MORC2, ATPase MORC2 in Homo sapiens (entries 1 to 269 of 538)

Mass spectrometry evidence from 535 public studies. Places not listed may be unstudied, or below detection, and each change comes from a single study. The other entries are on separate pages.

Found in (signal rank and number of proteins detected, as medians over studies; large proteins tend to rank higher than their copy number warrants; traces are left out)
- D283 Med cells  no. 900 of 9600 (1 study)
- Flp-In T-REx 293 cells  no. 970 of 8300 (1 study)
- brain organoids (Homo sapiens with Oropouche virus)  no. 790 of 5200 (1 study)
- soleus muscle  no. 900 of 5800 (1 study)
- iPSC-derived neural cells  no. 1100 of 8300 (1 study)
- fibroblasts (Homo sapiens with Human betaherpesvirus 5)  no. 1100 of 6900 (1 study)
- 1321N1 cells  no. 1600 of 11000 (1 study)
- JJN-3 cells  no. 1400 of 8400 (1 study)
- LNCaP AI cells  no. 1200 of 6700 (1 study)
- SK-MEL-28 cells  no. 1600 of 11000 (1 study)
- OVCAR-8 cells  no. 1200 of 6000 (1 study)
- NCI-H929 cells  no. 1500 of 8500 (1 study)
- SNU-C5 cells (Homo sapiens with Escherichia coli)  no. 1600 of 9100 (1 study)
- Huh7 cells (Homo sapiens with MERS coronavirus)  no. 1400 of 6900 (1 study)
- Ishikawa cells  no. 1400 of 6800 (1 study)
- SNU-C5 cells  no. 1600 of 8000 (1 study)
- embryonic stem cells  no. 1500 of 7100 (6 studies, 1400 to 4300)
- MAST109 cells  no. 1700 of 8700 (1 study)
- skin mast cells  no. 1100 of 2900 (1 study)
- MDA-MB-468 cells  no. 1600 of 6200 (4 studies, 880 to 2000)
- iPSC-derived neuronal cells  no. 1800 of 7600 (1 study)
- Huh7 cells (Homo sapiens with SARS coronavirus)  no. 1700 of 6500 (1 study)
- neural stem cells  no. 2000 of 8400 (2 studies, 1900 to 2000)
- A673 cells  no. 1700 of 5900 (2 studies, 1600 to 1700)
- KCNR cells  no. 2000 of 8700 (1 study)
- adipose tissue mast cells  no. 1200 of 3000 (1 study)
- MDA-MB-231-LM2 cells  no. 1600 of 5600 (1 study)
- Mast97 cells  no. 2100 of 8700 (1 study)
- NB1 cells  no. 2000 of 8300 (2 studies, 890 to 3200)
- LS174T cells  no. 1800 of 6000 (1 study)
- cortical plate  no. 1200 of 2600 (1 study)
- Flp-In 293 cells  no. 2000 of 7700 (1 study)
- decidua  no. 1000 of 1900 (1 study)
- neurons  no. 1800 of 5800 (1 study)
- medulloblastoma tumor  no. 2200 of 8300 (1 study)
- LM2 cells  no. 2100 of 7400 (1 study)
- OCI-Ly1 cells  no. 2200 of 7900 (1 study)
- UT-7 cells  no. 1900 of 5900 (1 study)
- T-ALL cells  no. 2200 of 7500 (1 study)
- mesangial cells  no. 2100 of 6800 (1 study)
- naive pluripotent stem cells  no. 1600 of 4300 (1 study)
- SW1710 cells  no. 1300 of 2500 (1 study)
- A-498 cells  no. 2200 of 7400 (1 study)
- AMO-1 cells  no. 1900 of 5300 (1 study)
- SU.86.86 cells  no. 2300 of 7900 (1 study)
- cancer cell lines  no. 2200 of 6900 (2 studies, 1800 to 2500)
- KYSE-270 cells  no. 2400 of 8300 (1 study)
- neuroblastoma cells  no. 1600 of 3800 (1 study)
- Hep3B2.1-7 cells  no. 2100 of 6600 (1 study)
- double-positive cells  no. 2000 of 5800 (1 study)
- NALM-6 cells  no. 2400 of 8100 (1 study)
- prostate cancer cells  no. 2600 of 9600 (1 study)
- TIG-3 cells  no. 2200 of 6700 (1 study)
- ovarian clear cell carcinoma cells  no. 2100 of 6100 (1 study)
- HFFF-TERT fibroblasts (Homo sapiens with Human betaherpesvirus 5)  no. 2400 of 7800 (1 study)
- stem cell-derived cerebral organoids  no. 2000 of 5600 (1 study)
- SET-2 cells  no. 2100 of 5900 (1 study)
- KM12C cells  no. 2200 of 6800 (1 study)
- HFFF2 cells (Homo sapiens with Human betaherpesvirus 5)  no. 2300 of 6800 (1 study)
- embryoid bodies  no. 2300 of 7200 (1 study)
- LS180 cells  no. 2900 of 11000 (1 study)
- HEL92.1.7 cells  no. 2100 of 5800 (1 study)
- cultured cancer cells  no. 2500 of 8300 (1 study)
- HT-1080 cells  no. 2600 of 8500 (2 studies, 2300 to 2900)
- medulloblastoma  no. 2500 of 7700 (2 studies, 2200 to 2800)
- T-REx-293 cells  no. 2400 of 7100 (2 studies, 2200 to 2600)
- SH-SY5Y cells  no. 2500 of 7500 (11 studies, middle half 2100 to 3500)
- HFFF-TERT fibroblasts (Homo sapiens with human cytomegalovirus)  no. 2200 of 5800 (1 study)
- low-grade serous ovarian cancer cells  no. 1700 of 3400 (1 study)
- Huh7 cells  no. 2500 of 7500 (8 studies, middle half 2100 to 2700)
- OE33 cells  no. 2100 of 5500 (1 study)
- SK-BR-3 cells  no. 2200 of 5700 (2 studies, 840 to 3500)
- Huh7 cells (Homo sapiens with Severe acute respiratory syndrome coronavirus 2)  no. 2500 of 7600 (1 study)
- THP-1 macrophages (Homo sapiens with Vaccinia virus)  no. 2500 of 7200 (1 study)
- colorectal cancer organoids  no. 2000 of 4600 (2 studies, 1500 to 2400)
- iPSC-derived cardiomyocytes  no. 2700 of 8600 (2 studies, 2500 to 2900)
- LP-1 cells  no. 2700 of 8100 (1 study)
- SCC13 cells  no. 2000 of 4400 (1 study)
- ARPE-19 cells  no. 2700 of 8300 (1 study)
- neural progenitor cells  no. 2600 of 7300 (3 studies, 2300 to 2800)
- GSC456 glioblastoma stem cells  no. 2600 of 7000 (1 study)
- JHOC-5 cells  no. 2500 of 6900 (2 studies, 1700 to 3400)
- telencephalic organoids  no. 2400 of 5900 (1 study)
- KM12SM cells  no. 2500 of 6700 (1 study)
- SKOV3-IP1 cells  no. 2500 of 6300 (1 study)
- OCI-AML3 cells  no. 2100 of 4500 (2 studies, 1500 to 2600)
- cardiac organoids  no. 2500 of 6600 (1 study)
- MFM223 and MDA-MB-231 cells  no. 2600 of 6900 (1 study)
- MEL202 R625G-DEG cells  no. 2800 of 7900 (1 study)
- Kasumi-1 cells  no. 2200 of 5000 (2 studies, 2000 to 2500)
- THP-1 cells  no. 2500 of 6100 (9 studies, middle half 2200 to 3000)
- prostate cancer organoids  no. 2700 of 7100 (1 study)
- BT-474 cells  no. 2400 of 5800 (4 studies, 760 to 3300)
- EA.hy926 cells  no. 2800 of 7900 (2 studies, 2700 to 3000)
- KM12L4a cells  no. 2400 of 5600 (1 study)
- HCCLM3 cells  no. 2500 of 5800 (1 study)
- induced pluripotent stem cells  no. 2800 of 7700 (15 studies, middle half 2100 to 3000)
- cerebral organoids  no. 2700 of 7200 (4 studies, 2300 to 3900)
- HFFF-TERT fibroblasts (Homo sapiens with Vaccinia virus)  no. 2700 of 6900 (2 studies, 2600 to 2800)
- RC-K8 cells  no. 2900 of 7800 (1 study)
- cervical squamous cell carcinoma cells  no. 2600 of 6300 (1 study)
- MCF-7 cells  no. 2600 of 6100 (22 studies, middle half 2000 to 2900)
- iPSC-derived cardioids  no. 2200 of 4600 (1 study)
- BT-20 cells  no. 3000 of 8100 (1 study)
- 293T cells (Homo sapiens with Severe acute respiratory syndrome coronavirus 2)  no. 2900 of 7600 (1 study)
- TT cells  no. 3000 of 8100 (1 study)
- SK-N-BE(2) cells (Homo sapiens with Human alphaherpesvirus 3)  no. 2500 of 5600 (1 study)
- cultured breast cell line  no. 2800 of 6900 (1 study)
- gastric cancer cell lines  no. 2900 of 7500 (1 study)
- HFFF-TERT fibroblasts  no. 2700 of 6900 (2 studies, 2700 to 2800)
- DLD-1 cells  no. 3100 of 8900 (3 studies, 3100 to 4700)
- HFFF2 cells  no. 2700 of 6700 (1 study)
- dermal microvascular endothelial cells  no. 2700 of 6700 (2 studies, 2600 to 2800)
- induced neurons  no. 2900 of 7600 (3 studies, 1700 to 3600)
- HEK293 Flp-In cells  no. 3100 of 8400 (1 study)
- 293T cells  no. 2900 of 7600 (1 study)
- Caco-2 cells  no. 2800 of 7100 (2 studies, 2300 to 3400)
- SKM-1 cells  no. 2600 of 6000 (1 study)
- SaOS-2 cells  no. 2500 of 5400 (2 studies, 1700 to 3200)
- MCF7 and T47D cells  no. 2900 of 7400 (1 study)
- patient-derived tumoroids  no. 2800 of 6600 (1 study)
- iPSC-derived neurons  no. 2800 of 6800 (6 studies, 2500 to 3800)
- MD55A3 cells  no. 3000 of 7700 (1 study)
- U2OS cells  no. 3000 of 7600 (7 studies, 2300 to 4600)
- K562 cells  no. 2900 of 6900 (17 studies, middle half 2200 to 3300)
- 451Lu cells  no. 2200 of 4000 (1 study)
- testis  no. 2600 of 5700 (1 study)
- OPM-2 cells  no. 3100 of 8100 (1 study)
- HMC3 cells  no. 3100 of 8100 (2 studies, 2400 to 3900)
- MM.1S cells  no. 2800 of 6400 (6 studies, 1300 to 3800)
- KM12 cells  no. 2600 of 5500 (2 studies, 2500 to 2700)
- Calu-3 cells (Homo sapiens with Severe acute respiratory syndrome coronavirus 2)  no. 3000 of 7400 (3 studies, 1900 to 3600)
- HaCaT cells  no. 3200 of 8400 (3 studies, 3100 to 3500)
- HPAC cells  no. 2800 of 6100 (1 study)
- lymphoma cell lines  no. 3400 of 9100 (1 study)
- HLE-B3 cells  no. 2400 of 4600 (1 study)
- BT-549 cells  no. 3000 of 7000 (3 studies, 2900 to 3100)
- HEK293T cells  no. 3000 of 7100 (20 studies, middle half 2600 to 3300)
- fibroblasts (Homo sapiens with Murine respirovirus)  no. 3100 of 7300 (1 study)
- THP-1 macrophages  no. 2700 of 5500 (4 studies, 1400 to 3400)
- SNU-423 cells  no. 2900 of 6600 (1 study)
- NCI-H1568 cells  no. 3100 of 7200 (1 study)
- VL-17A cells  no. 2800 of 6100 (1 study)
- Calu-3 cells  no. 3200 of 7400 (2 studies, 2700 to 3600)
- frontal lobe  no. 2000 of 2900 (1 study)
- fibroblasts  no. 3100 of 7300 (3 studies, 2100 to 4300)
- fibroblasts (Homo sapiens with human cytomegalovirus)  no. 3000 of 6600 (1 study)
- CD4+ T cells  no. 3200 of 7700 (2 studies, 2800 to 3700)
- HEK293 cells  no. 3100 of 7100 (30 studies, middle half 2300 to 3500)
- iPSC-derived cardiomyocyte differentiation culture  no. 2400 of 4400 (1 study)
- NCI-H660 cells  no. 3600 of 9500 (1 study)
- hESC-derived organoids  no. 3100 of 7200 (1 study)
- 22Rv1 cells  no. 2900 of 6000 (5 studies, 2300 to 3500)
- SW1990 cells  no. 3100 of 7000 (1 study)
- OVCAR-3 cells  no. 3500 of 8700 (2 studies, 2900 to 4000)
- KG-1 cells  no. 2900 of 6000 (1 study)
- mammary xenograft tumor (Homo sapiens with Mus musculus)  no. 3400 of 8100 (1 study)
- melanoma  no. 3200 of 7400 (2 studies, 3000 to 3500)
- T24 cells  no. 3300 of 7700 (2 studies, 3000 to 3600)
- SK-N-BE(2) cells  no. 3000 of 6600 (2 studies, 2200 to 3900)
- mesenchymal stem cells  no. 3100 of 6900 (2 studies, 2600 to 3600)
- A549 cells (Homo sapiens with Influenza A virus)  no. 3500 of 8800 (2 studies, 2100 to 5000)
- SEM cells  no. 3400 of 8100 (1 study)
- iPSC-derived retinal pigment epithelium  no. 3300 of 7600 (1 study)
- HepG2 cells  no. 3300 of 7400 (14 studies, middle half 2600 to 3900)
- NCI-H1975 cells  no. 3400 of 7900 (1 study)
- PL-21 cells  no. 2900 of 5700 (1 study)
- CD34+ hematopoietic stem/progenitor cells  no. 3200 of 7000 (1 study)
- Hs 578T cells  no. 2900 of 5600 (2 studies, 2000 to 3800)
- Merkel cell carcinoma xenograft tumor (Homo sapiens with Mus musculus)  no. 4000 of 11000 (1 study)
- A2780 cells  no. 3300 of 7600 (2 studies, 3000 to 3700)
- SD-1 cells  no. 2900 of 5700 (1 study)
- SW480 cells  no. 3400 of 7400 (6 studies, 2500 to 4800)
- ME-1 cells  no. 3000 of 5800 (1 study)
- SiHa cells (Homo sapiens with Human papillomavirus type 16)  no. 2400 of 3900 (1 study)
- PANC-1 cells  no. 3300 of 7200 (4 studies, 3100 to 3800)
- H441 cells  no. 3500 of 7700 (2 studies, 2800 to 4100)
- lung  no. 3700 of 8800 (3 studies, 2000 to 4800)
- glioma stem cells  no. 3600 of 8500 (2 studies, 2600 to 4700)
- LS1034 cells  no. 3500 of 7900 (1 study)
- Caco-2 cells (Homo sapiens with Severe acute respiratory syndrome coronavirus 2)  no. 3400 of 7400 (1 study)
- A375 cells  no. 3300 of 7100 (6 studies, 2000 to 4600)
- BeWo b30 cells  no. 2500 of 4000 (1 study)
- HCT116 cells  no. 3200 of 6700 (16 studies, middle half 3100 to 3400)
- JeKo-1 cells  no. 2900 of 5500 (1 study)
- midbrain organoids  no. 3100 of 6300 (1 study)
- HL-60 cells  no. 3000 of 5700 (3 studies, 2600 to 3200)
- K029A cells  no. 3200 of 6300 (1 study)
- HUVEC  no. 3700 of 8500 (3 studies, 3500 to 4100)
- KG-1a cells  no. 3100 of 6000 (1 study)
- SW620 cells  no. 3300 of 6800 (3 studies, 3300 to 3600)
- MV4-11 cells  no. 3500 of 7400 (3 studies, 2600 to 3800)
- RKO cells  no. 3400 of 7000 (5 studies, 2300 to 4900)
- GP2d cells  no. 3200 of 6200 (1 study)
- HEL cells  no. 3000 of 5500 (1 study)
- trophectoderm-like cells  no. 3800 of 8600 (1 study)
- H460 cells  no. 3300 of 6500 (1 study)
- mammary epithelial and breast cancer cell lines  no. 2700 of 4300 (1 study)
- T47D cells  no. 3100 of 5700 (4 studies, 1300 to 4100)
- MDA-MB-231 cells  no. 3200 of 6200 (14 studies, middle half 2600 to 3500)
- AML cells  no. 3200 of 6200 (2 studies)
- SUM159PT cells  no. 3300 of 6400 (3 studies, 1700 to 3900)
- COR-L24 cells  no. 3800 of 8500 (1 study)
- NB4 cells  no. 3200 of 6000 (1 study)
- KBM-7 cells  no. 3600 of 7500 (1 study)
- MEG-01 cells  no. 3500 of 7300 (2 studies, 3400 to 3600)
- articular chondrocytes  no. 3500 of 7200 (1 study)
- LNCaP cells  no. 3300 of 6400 (4 studies, 2500 to 3500)
- pancreas  no. 3300 of 6200 (1 study)
- HT-29 cells  no. 3800 of 8300 (4 studies, 3400 to 4200)
- SK-MEL-2 cells  no. 3400 of 6600 (1 study)
- breast  no. 3200 of 5900 (1 study)
- A431 cells  no. 3800 of 8000 (2 studies, 2900 to 4600)
- Ramos cells  no. 3400 of 6600 (3 studies, 1200 to 3400)
- A549-ACE2 cells  no. 3400 of 6300 (1 study)
- kidney tubular epithelial cells  no. 4100 of 9200 (1 study)
- iPSC-derived cortical neurons  no. 3100 of 5500 (2 studies, 2400 to 3900)
- A549-ACE2 cells (Homo sapiens with Severe acute respiratory syndrome coronavirus 2)  no. 3400 of 6300 (1 study)
- U-937 cells  no. 3500 of 6500 (2 studies, 3400 to 3500)
- PLB-985 cells  no. 3300 of 5900 (1 study)
- cortical organoids  no. 3200 of 5500 (2 studies, 3000 to 3300)
- NBL-S cells  no. 2700 of 3900 (1 study)
- giant cell tumor of bone cells  no. 3600 of 7000 (1 study)
- umbilical vein endothelial cells  no. 3300 of 5900 (3 studies, 2100 to 4000)
- HaCaT cells (Homo sapiens with Human alphaherpesvirus 1)  no. 3300 of 5800 (1 study)
- BE(2)-C cells  no. 3200 of 5400 (2 studies, 2200 to 4300)
- ERα-CALUX cells  no. 3000 of 4700 (1 study)
- BLM cells  no. 3900 of 7700 (1 study)
- placenta barrier model  no. 3700 of 7200 (1 study)
- NIH:OVCAR-3 cells  no. 3100 of 4900 (1 study)
- pluripotent stem cell-derived neurons  no. 2800 of 4100 (1 study)
- SCaBER cells  no. 3300 of 5400 (1 study)
- OCI-AML5 cells  no. 3400 of 5900 (1 study)
- osteosarcoma cells  no. 3800 of 7100 (1 study)
- A549 cells  no. 3900 of 7500 (14 studies, middle half 3300 to 4700)
- 1BR3-hTERT cells  no. 3900 of 7400 (1 study)
- MOLM-13 cells  no. 3900 of 7600 (2 studies, 3200 to 4600)
- LUHMES cells  no. 3100 of 4700 (2 studies, 2200 to 4000)
- bladder cancer cell lines  no. 3200 of 4900 (1 study)
- T cells  no. 3200 of 5100 (1 study)
- AGS cells  no. 3300 of 5300 (3 studies, 2700 to 3600)
- LPS141 cells  no. 3700 of 6600 (1 study)
- PSN1 cells  no. 4300 of 8900 (1 study)
- tumor  no. 3600 of 6200 (1 study)
- ES-2 cells  no. 3200 of 4800 (1 study)
- EOL-1 cells  no. 3500 of 5900 (1 study)
- A549 cells (Homo sapiens with Human adenovirus C serotype 5)  no. 3500 of 5600 (1 study)
- glioblastoma cells  no. 4300 of 8700 (2 studies, 2400 to 6200)
- iPSC-derived microglia  no. 3700 of 6500 (1 study)
- IGROV1 cells  no. 3400 of 5200 (1 study)
- cancer-associated fibroblasts  no. 3800 of 6700 (2 studies, 2800 to 4900)
- OCI-AML2 cells  no. 3700 of 6100 (1 study)
- pluripotent stem cells  no. 3500 of 5600 (1 study)
- Jurkat cells  no. 4200 of 8100 (4 studies, 3700 to 5700)
- HUVEC-CS cells  no. 3600 of 5900 (1 study)
- HAP1 cells  no. 4000 of 7200 (8 studies, middle half 3400 to 4700)
- U-87 MG cells  no. 4200 of 7900 (2 studies, 4100 to 4300)
- SK-OV-3 cells  no. 3300 of 4900 (2 studies)
- MIA PaCa-2 cells  no. 3900 of 6800 (5 studies, 3600 to 4200)
- LX-2 cells  no. 4100 of 7300 (2 studies, 3200 to 4900)
- NT2-D1 cells  no. 3300 of 4800 (1 study)
- pancreatic neuroendocrine neoplasm  no. 4000 of 7000 (1 study)
- osteoblasts  no. 4100 of 7100 (1 study)
- iPSC-derived astrocytes (Homo sapiens with JC polyomavirus)  no. 4200 of 7600 (1 study)
- luminal progenitor cells  no. 3700 of 5800 (1 study)
- hTERT RPE-1 cells  no. 4300 of 7800 (2 studies, 3500 to 5000)
- cardiac endothelial cells  no. 4500 of 8400 (1 study)
- differentiated neural progenitor cells  no. 3700 of 5900 (1 study)
- MelJuSo cells  no. 4000 of 6700 (1 study)